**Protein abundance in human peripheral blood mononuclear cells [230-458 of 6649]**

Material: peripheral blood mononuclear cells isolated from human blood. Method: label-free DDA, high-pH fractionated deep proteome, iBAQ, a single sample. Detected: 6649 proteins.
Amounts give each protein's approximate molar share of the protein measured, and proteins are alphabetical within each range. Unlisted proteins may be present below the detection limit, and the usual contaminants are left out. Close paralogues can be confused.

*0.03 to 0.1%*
Aconitate hydratase, mitochondrial (ACO2); Allograft inflammatory factor 1 (AIF1); Arachidonate 5-lipoxygenase-activating protein (ALOX5AP); Acidic leucine-rich nuclear phosphoprotein 32 family member B (ANP32B); Acidic leucine-rich nuclear phosphoprotein 32 family member E (ANP32E); Annexin A11 (ANXA11); DNA repair nuclease/redox regulator APEX1 (APEX1); Apolipoprotein A-II (APOA2); Apolipoprotein C-I (APOC1); Apolipoprotein C-III (APOC3); Adenine phosphoribosyltransferase (APRT); Actin-related protein 2/3 complex subunit 3 (ARPC3); Sarcoplasmic/endoplasmic reticulum calcium ATPase 3 (ATP2A3); ATP synthase F(0) complex subunit g, mitochondrial (ATP5MG); ATP synthase peripheral stalk subunit d, mitochondrial (ATP5PD); Azurocidin (AZU1); B-cell receptor-associated protein 31 (BCAP31); Bridging integrator 2 (BIN2); Flavin reductase (NADPH) (BLVRB); Calpain-1 catalytic subunit (CAPN1); F-actin-capping protein subunit alpha-2 (CAPZA2); Chromobox protein homolog 3 (CBX3); T-complex protein 1 subunit gamma (CCT3); T-complex protein 1 subunit delta (CCT4); T-complex protein 1 subunit epsilon (CCT5).
T-complex protein 1 subunit theta (CCT8); Platelet glycoprotein 4 (CD36); Leukocyte surface antigen CD47 (CD47); CD63 antigen (CD63); CD99 antigen (CD99); Chloride intracellular channel protein 4 (CLIC4); UMP-CMP kinase (CMPK1); CKLF-like MARVEL transmembrane domain-containing protein 5 (CMTM5); Citrate synthase, mitochondrial (CS); Cysteine and glycine-rich protein 1 (CSRP1); Cathepsin D (CTSD); Cathepsin G (CTSG); Cytochrome b5 type B (CYB5B); Cytochrome b-245 light chain (CYBA); Cytochrome c (CYCS); Drebrin-like protein (DBNL); Dynactin subunit 2 (DCTN2); D-dopachrome decarboxylase (DDT/DDTL); Spliceosome RNA helicase DDX39B (DDX39B); Elongation factor 1-delta (EEF1D); Elongation factor 2 (EEF2); EH domain-containing protein 1 (EHD1); Eukaryotic translation initiation factor 1 (EIF1); Eukaryotic initiation factor 4A-I (EIF4A1); Elongin-C (ELOC).
Emerin (EMD); Endoplasmic reticulum resident protein 29 (ERP29); Endoplasmic reticulum resident protein 44 (ERP44); Electron transfer flavoprotein subunit alpha, mitochondrial (ETFA); Electron transfer flavoprotein subunit beta (ETFB); Junctional adhesion molecule A (F11R); Fatty acid-binding protein 5 (FABP5); Ficolin-1 (FCN1); Ferritin heavy chain (FTH1); Ferritin light chain (FTL); FYN-binding protein 1 (FYB1); Glucose-6-phosphate 1-dehydrogenase (G6PD); Neutral alpha-glucosidase AB (GANAB); GTPase IMAP family member 4 (GIMAP4); Glyoxalase domain-containing protein 4 (GLOD4); Glutaredoxin-1 (GLRX); Guanine nucleotide-binding protein G(i) subunit alpha-2 (GNAI2); Guanine nucleotide-binding protein G(I)/G(S)/G(T) subunit beta-1 (GNB1); Guanine nucleotide-binding protein G(I)/G(S)/G(O) subunit gamma-11 (GNG11); Guanine nucleotide-binding protein G(I)/G(S)/G(O) subunit gamma-5 (GNG5); Platelet glycoprotein Ib beta chain (GP1BB); Platelet glycoprotein V (GP5); Platelet glycoprotein IX (GP9); Glutathione peroxidase 1 (GPX1); Growth factor receptor-bound protein 2 (GRB2).
Glutathione reductase, mitochondrial (GSR); Glutathione S-transferase kappa 1 (GSTK1); Histone H1.0 (H1-0); Histone H1.10 (H1-10); Histone H1.2 (H1-2); Hydroxyacyl-coenzyme A dehydrogenase, mitochondrial (HADH); Trifunctional enzyme subunit beta, mitochondrial (HADHB); Hepatoma-derived growth factor (HDGF); Adenosine 5'-monophosphoramidase HINT1 (HINT1); Hexokinase-1 (HK1); HLA class I histocompatibility antigen, A alpha chain (HLA-A); High mobility group protein HMG-I/HMG-Y (HMGA1); Heterogeneous nuclear ribonucleoprotein A0 (HNRNPA0); Heterogeneous nuclear ribonucleoprotein A3 (HNRNPA3); Heterogeneous nuclear ribonucleoproteins C1/C2 (HNRNPC); Heterogeneous nuclear ribonucleoprotein H (HNRNPH1); Heterogeneous nuclear ribonucleoprotein L (HNRNPL); Heterogeneous nuclear ribonucleoprotein R (HNRNPR); Heterogeneous nuclear ribonucleoprotein U (HNRNPU); Heterochromatin protein 1-binding protein 3 (HP1BP3); Heat shock protein HSP 90-beta (HSP90AB1); Stress-70 protein, mitochondrial (HSPA9); Immunoglobulin heavy constant gamma 1 (IGHG1); Immunoglobulin lambda constant 3 (IGLC3/IGLC2/IGLC6/…); Ras GTPase-activating-like protein IQGAP1 (IQGAP1).
Integrin beta-1 (ITGB1); Integrin beta-2 (ITGB2); Importin subunit beta-1 (KPNB1); Galectin-3 (LGALS3); LIM and senescent cell antigen-like-containing domain protein 1 (LIMS1); Lymphocyte-specific protein 1 (LSP1); Mesencephalic astrocyte-derived neurotrophic factor (MANF); Multimerin-1 (MMRN1); Myeloid cell nuclear differentiation antigen (MNDA); MOB-like protein phocein (MOB4); Megakaryocyte and platelet inhibitory receptor G6b (MPIG6B); Cytochrome c oxidase subunit 2 (MT-CO2); Cytochrome c oxidase subunit 3 (MT-CO3); c-Myc-binding protein (MYCBP); Nucleosome assembly protein 1-like 1 (NAP1L1); NADH dehydrogenase [ubiquinone] 1 alpha subcomplex subunit 5 (NDUFA5); Na(+)/H(+) exchange regulatory cofactor NHE-RF1 (NHERF1); Nucleoside diphosphate kinase B (NME2); Neurogranin (NRGN); Ubiquitin thioesterase OTUB1 (OTUB1); Platelet-activating factor acetylhydrolase IB subunit alpha2 (PAFAH1B2); Protein-L-isoaspartate(D-aspartate) O-methyltransferase (PCMT1); Protein disulfide-isomerase A4 (PDIA4); 6-phosphogluconate dehydrogenase, decarboxylating (PGD); Prohibitin 1 (PHB1).
Peptidyl-prolyl cis-trans isomerase F, mitochondrial (PPIF); Serine/threonine-protein phosphatase PP1-alpha catalytic subunit (PPP1CA); Peroxiredoxin-2 (PRDX2); cAMP-dependent protein kinase type I-alpha regulatory subunit (PRKAR1A); Glucosidase 2 subunit beta (PRKCSH); Proteinase 3 (PRTN3); Proteasome subunit alpha type-7 (PSMA7); Proteasome subunit beta type-10 (PSMB10); Proteasome subunit beta type-2 (PSMB2); Proteasome activator complex subunit 2 (PSME2); Polypyrimidine tract-binding protein 1 (PTBP1); Prostaglandin E synthase 3 (PTGES3); Receptor-type tyrosine-protein phosphatase C (PTPRC); Protein tyrosine phosphatase receptor type C-associated protein (PTPRCAP); Apoptosis-associated speck-like protein containing a CARD (PYCARD); Ras-related protein Rab-10 (RAB10); Ras-related protein Rab-14 (RAB14); Ras-related protein Rab-7a (RAB7A); UV excision repair protein RAD23 homolog B (RAD23B); GTP-binding nuclear protein Ran (RAN); Ran-specific GTPase-activating protein (RANBP1); Receptor expression-enhancing protein 5 (REEP5); Regulator of G-protein signaling 10 (RGS10); Rho-related GTP-binding protein RhoG (RHOG); Non-secretory ribonuclease (RNASE2).
Ribonuclease inhibitor (RNH1); Large ribosomal subunit protein uL5 (RPL11); Large ribosomal subunit protein eL13 (RPL13); Large ribosomal subunit protein eL15 (RPL15); Large ribosomal subunit protein uL22 (RPL17); Large ribosomal subunit protein eL20 (RPL18A); Large ribosomal subunit protein eL22 (RPL22); Large ribosomal subunit protein uL24 (RPL26); Large ribosomal subunit protein eL27 (RPL27); Large ribosomal subunit protein eL29 (RPL29); Large ribosomal subunit protein uL3 (RPL3); Large ribosomal subunit protein uL29 (RPL35); Ribosomal protein eL42-like (RPL36AL); Large ribosomal subunit protein uL4 (RPL4); Large ribosomal subunit protein uL18 (RPL5); Large ribosomal subunit protein uL30 (RPL7); Large ribosomal subunit protein eL8 (RPL7A); Large ribosomal subunit protein uL2 (RPL8); Large ribosomal subunit protein uL10 (RPLP0/RPLP0P6); Small ribosomal subunit protein uS17 (RPS11); Small ribosomal subunit protein uS15 (RPS13); 40S ribosomal protein S15a (RPS15A); Small ribosomal subunit protein uS13 (RPS18); Small ribosomal subunit protein eS19 (RPS19); Small ribosomal subunit protein uS5 (RPS2).
Small ribosomal subunit protein eS21 (RPS21); Small ribosomal subunit protein uS12 (RPS23); Ribosomal protein eS27-like (RPS27L); Small ribosomal subunit protein uS3 (RPS3); Small ribosomal subunit protein eS1 (RPS3A); Small ribosomal subunit protein eS4, X isoform (RPS4X); Small ribosomal subunit protein eS7 (RPS7); Small ribosomal subunit protein uS2 (RPSA); Protein S100-B (S100B); Small COPII coat GTPase SAR1A (SAR1A); Septin-6 (SEPTIN6); Septin-7 (SEPTIN7); SERPINE1 mRNA-binding protein 1 (SERBP1); Alpha-1-antitrypsin (SERPINA1); Adapter SH3BGRL (SH3BGRL); SH3 domain-binding glutamic acid-rich-like protein 2 (SH3BGRL2); ADP/ATP translocase 2 (SLC25A5); Solute carrier family 2, facilitated glucose transporter member 3 (SLC2A3/SLC2A14); Synaptosomal-associated protein 23 (SNAP23); Small nuclear ribonucleoprotein Sm D1 (SNRPD1); Small nuclear ribonucleoprotein Sm D2 (SNRPD2); Superoxide dismutase [Mn], mitochondrial (SOD2); Proto-oncogene tyrosine-protein kinase Src (SRC); Sorcin (SRI); Signal recognition particle 14 kDa protein (SRP14).
Serine/arginine-rich splicing factor 2 (SRSF2); Serine/arginine-rich splicing factor 3 (SRSF3); Serine/arginine-rich splicing factor 7 (SRSF7); Lupus La protein (SSB); Translocon-associated protein subunit delta (SSR4); Hsc70-interacting protein (ST13/ST13P5/ST13P4); Stress-induced-phosphoprotein 1 (STIP1); Stathmin (STMN1); Syntaxin-binding protein 2 (STXBP2); Tubulin-specific chaperone A (TBCA); Transmembrane protein 40 (TMEM40); Tropomodulin-3 (TMOD3); Thioredoxin-related transmembrane protein 1 (TMX1); Tumor protein D54 (TPD52L2); Translationally-controlled tumor protein (TPT1); Trem-like transcript 1 protein (TREML1); Translocator protein (TSPO); Transthyretin (TTR); Elongation factor Tu, mitochondrial (TUFM); Twinfilin-2 (TWF2); Thioredoxin domain-containing protein 17 (TXNDC17); Thymidine phosphorylase (TYMP); SUMO-conjugating enzyme UBC9 (UBE2I); Ubiquitin-conjugating enzyme E2 variant 2 (UBE2V2); Vesicle-associated membrane protein-associated protein A (VAPA).
Non-selective voltage-gated ion channel VDAC3 (VDAC3); X-ray repair cross-complementing protein 5 (XRCC5); X-ray repair cross-complementing protein 6 (XRCC6); 14-3-3 protein theta (YWHAQ).